== Gallus gallus ZMYND8 (Zinc finger MYND-type containing 8) [F1NME8] ==

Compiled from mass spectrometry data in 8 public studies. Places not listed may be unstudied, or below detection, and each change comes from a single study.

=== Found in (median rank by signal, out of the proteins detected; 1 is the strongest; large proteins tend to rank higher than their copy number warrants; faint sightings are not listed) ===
- brain; no. 700 of 6300 (1 study)
- bursa of Fabricius (Gallus gallus with Reticuloendotheliosis virus); no. 1100 of 5600 (1 study)
- midbrain; no. 2000 of 5800 (1 study)
- chondrogenic micromass culture; no. 2800 of 5900 (1 study)

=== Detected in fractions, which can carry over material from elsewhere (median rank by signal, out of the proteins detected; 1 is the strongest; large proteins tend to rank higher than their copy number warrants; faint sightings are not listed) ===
- cultured cells, chromosome scaffold; no. 43 of 300 (1 study)
- DT40 cells, chromatin; no. 490 of 4200 (1 study)

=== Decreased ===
- chondrogenic micromass cultures from chicken embryonic limb bud chondroprogenitor cells | day 15 vs day 1 of chondrogenic culture | 2.3-fold (n=3)
- chondrogenic micromass cultures from chicken embryonic limb bud chondroprogenitor cells | day 6 vs day 1 of chondrogenic culture | 1.6-fold (n=3)

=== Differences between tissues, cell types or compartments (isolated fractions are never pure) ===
- Gallus gallus embryo cells | migrasomes (collagen) vs cell body | 1.7-fold lower (n=3)
- Gallus gallus embryo cells | migrasomes (trypsin) vs cell body | 1.8-fold lower (n=2)

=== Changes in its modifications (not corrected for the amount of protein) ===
- S477+T480+S482 phosphorylation (F1NME8): chicken embryos (blastoderm) | 4 h incubation at 37.8 °C vs diapause | 1.3-fold higher (n=3)
- S513 phosphorylation (F1NME8): chicken embryos (blastoderm) | diapause (cold storage at 16 °C for about a week) vs fresh | 1.3-fold lower (n=3)
- S513 phosphorylation (F1NME8): chicken embryos (blastoderm) | 4 h incubation at 37.8 °C vs diapause | 1.5-fold higher (n=3)
- S585 phosphorylation (F1NME8): chicken embryos (blastoderm) | 4 h incubation at 37.8 °C vs diapause | 1.4-fold higher (n=3)